Vsir (V-type immunoglobulin domain-containing suppressor of T-cell activation) in Mus musculus [Q9D659]

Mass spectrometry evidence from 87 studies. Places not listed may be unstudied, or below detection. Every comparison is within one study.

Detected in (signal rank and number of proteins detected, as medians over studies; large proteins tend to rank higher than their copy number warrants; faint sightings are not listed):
• femur; rank 820 of 6200 (1 study)
• pelvis; rank 940 of 6100 (1 study)
• forearm bone; rank 980 of 6400 (1 study)
• microglia; rank 1000 of 6300 (7 studies, 810 to 1900)
• Hoxb8-derived neutrophils; rank 820 of 3900 (1 study)
• bone marrow inflammatory monocytes; rank 1100 of 6700 (1 study)
• peritoneal macrophages; rank 1200 of 6800 (1 study)
• monocytic MDSCs; rank 670 of 1900 (1 study)
• liver sinusoidal endothelial cells; rank 1300 of 6500 (1 study)
• synovial fluid; rank 880 of 2000 (1 study)
• induced regulatory T cells; rank 1300 of 3800 (1 study)
• calvaria; rank 1500 of 4600 (1 study)
• bone marrow; rank 1700 of 5700 (2 studies, 1600 to 1800)
• bone marrow monocytes; rank 1500 of 4100 (1 study)
• activated CD4+ T cells; rank 1800 of 4600 (2 studies, 1500 to 2000)
• bone marrow neutrophils; rank 1700 of 4000 (3 studies, 600 to 1800)
• blood basophils; rank 1600 of 3700 (1 study)
• naive CD4+ T cells; rank 1800 of 4200 (2 studies, 1400 to 2100)
• reticulocytes; rank 1300 of 1900 (1 study)
• gonadal white adipocytes; rank 2600 of 7600 (1 study)
• CD8+ T cells; rank 2500 of 7100 (5 studies, 1100 to 4800)
• lung neutrophils; rank 1900 of 4000 (2 studies, 1400 to 2300)
• preosteoclasts; rank 2300 of 5600 (1 study)
• CD4+ T cells; rank 2600 of 7100 (7 studies, 960 to 3800)
• cultured microglia; rank 2600 of 7000 (1 study)
• peritoneal exudate cells; rank 2400 of 4700 (1 study)
• lung; rank 2900 of 6800 (4 studies, 2700 to 4500)
• lung tumor; rank 2700 of 5500 (1 study)
• spinal cord macrophages; rank 3300 of 8400 (1 study)
• bone marrow-derived macrophages; rank 3000 of 6200 (5 studies, 830 to 3700)
• naive CD8+ T cells; rank 2700 of 4700 (2 studies, 2600 to 2800)
• muscle; rank 2400 of 3500 (1 study)
• spleen; rank 3700 of 8100 (5 studies, 2400 to 4100)
• T-cell blasts; rank 2700 of 4100 (1 study)
• blood myeloid cells; rank 3400 of 6000 (1 study)
• cytotoxic T cells; rank 3500 of 6000 (1 study)
• Th17 cells; rank 3600 of 6000 (1 study)
• immortalized bone marrow-derived macrophages; rank 3200 of 4900 (1 study)
• J774A.1 cells; rank 3600 of 5900 (1 study)
• lymph node T cells; rank 4000 of 7000 (1 study)
• T cells; rank 3800 of 6100 (3 studies, 1300 to 3800)
• BV-2 cells; rank 4600 of 8100 (1 study)
• IMG microglial cells; rank 4500 of 7700 (2 studies, 3900 to 5000)
• adipose tissue; rank 4100 of 6500 (1 study)
• thoracic aorta; rank 4600 of 7900 (1 study)
• visceral adipose tissue; rank 4900 of 8700 (1 study)
• striatum; rank 4900 of 7800 (1 study)
• subcutaneous adipose tissue; rank 5300 of 8700 (1 study)
• colon; rank 6200 of 9400 (2 studies, 5500 to 6900)
• liver; rank 6900 of 11000 (1 study)

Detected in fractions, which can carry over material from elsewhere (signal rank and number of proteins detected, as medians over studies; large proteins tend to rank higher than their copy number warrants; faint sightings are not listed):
• T-cell blasts, exosomes; rank 520 of 3100 (1 study)
• T-cell blasts, T-cell immunological synaptosomes; rank 650 of 3300 (1 study)
• bone marrow neutrophils, neutrophil extracellular traps; rank 1300 of 4600 (1 study)
• bone marrow, membranes; rank 1800 of 8500 (1 study)
• brain microvessels, microvascular fragments; rank 2000 of 9100 (1 study)

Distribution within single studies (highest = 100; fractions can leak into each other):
• microglia 100, cultured microglia 52, BV-2 cells 13

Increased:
• TLR9 ligand added vs none, in wild-type B cells stimulated with anti-IgM and anti-CD40 — splenic CD23+ B cells from mice, purified and stimulated in vitro — 12-fold (n=4)
• TLR9 ligand added vs none, in Rock1 knockout B cells stimulated with anti-IgM and anti-CD40 — splenic CD23+ B cells from mice, purified and stimulated in vitro — 16-fold (n=4)
• LPS plus dexamethasone vs LPS alone (24 h) — bone marrow-derived macrophages differentiated in vitro with M-CSF from C57BL/6J mice — 2-fold (n=4)
• Ant2 knockout vs wild type — CD8 T cells from spleen of mice — quantified only in Ant2 knockout (n=5)
• 32 °C vs 37 °C, both in 350 mOsm/l medium — quiescent primary lung fibroblasts from mice, grown to confluence in culture — 1.4-fold (n=2)
• cerulein-induced acute pancreatitis vs sham — pancreas of mice — 2.3-fold (n=6)
• IFN-γ and LPS (24 h) vs untreated — mouse RAW264.7 macrophage cell line — quantified only in M1 IFN-γ+LPS (n=3, technical repeats)
• IL-4 (48 h) vs untreated — mouse RAW264.7 macrophage cell line — quantified only in M2 IL-4 (n=3, technical repeats)
• imiquimod with vehicle gel vs vehicle gel only — back skin of adult mice — 1.9-fold (n=6)
• 4 weeks vs 1 week of age — spleen of C57BL/6J mice — 1.5-fold (n=10)

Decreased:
• FOXK1 overexpression vs empty vector, non-stimulated — primary CD4+ T cells from mice transduced with a Foxk1 vector vs primary CD4+ T cells from mice transduced with an empty vector — 1.6-fold (n=4)
• late G1 (high phospho-Rb) vs G0/early G1 (low phospho-Rb) — activated OT-1 CD8 T cells expanded in culture from mouse lymph nodes, fixed and sorted by cell cycle phase — 1.7-fold (n=3)
• CD3/CD28 stimulation for 48 h vs not stimulated, Foxk1 knockout — CD8+ T cells from wild-type mice — 3.7-fold (n=4)
• Usp30 knockout vs wild type, IL-2 maintained — in vitro activated cytotoxic T lymphocytes from mouse, maintained in IL-2 — 1.9-fold (n=4)
• Usp30 knockout vs wild type, both restimulated with anti-CD3 for 4.5 h plus cycloheximide — in vitro activated cytotoxic T lymphocytes from mouse, maintained in IL-2 — 1.7-fold (n=4)
• LPS (24 h) vs untreated, in wild type cells — immortalized adult-derived mouse microglial (IMG) cells — 3.5-fold (n=3)
• LPS (24 h) vs untreated, in Kdm5b knockout cells — immortalized adult-derived mouse microglial (IMG) cells — 3.8-fold (n=3)
• LPS (6 h) vs untreated — immortalized mouse macrophages (wild type) — 2.8-fold (n=3)
• LPS (6 h) vs untreated, in MARCKS knockout cells — immortalized mouse macrophages with CRISPR MARCKS knockout — 4.3-fold (n=3)
• LPS (24 h) vs untreated, in MARCKS knockout cells — immortalized mouse macrophages with CRISPR MARCKS knockout — 9.5-fold (n=3)
• poly(I:C) (10 µg/ml, 24 h) vs untrained — macrophages differentiated in culture from mouse Hoxb8 progenitors with M-CSF — 3.7-fold (n=4)

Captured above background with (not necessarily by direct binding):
• lock-HRP conjugate vs unlinked lock and HRP mixture, on pMHC N4 probes — streptavidin pull-downs of biotin-tagged proteins from OT-1 CD8+ T cells on DNA tension probe surfaces presenting pMHC N4 — 3.3-fold (n=3)

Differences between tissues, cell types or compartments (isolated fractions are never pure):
• TIS vs parental cell lysate — Mus musculus T-cell blasts — 9.8-fold higher (n=3)
• exosomes vs parental cell lysate — Mus musculus T-cell blasts — 49-fold higher (n=3)
• TIS vs parental cell lysate — Mus musculus T-cell blasts — 84-fold higher (n=3)
• exosomes vs parental cell lysate — Mus musculus T-cell blasts — 19-fold higher (n=3)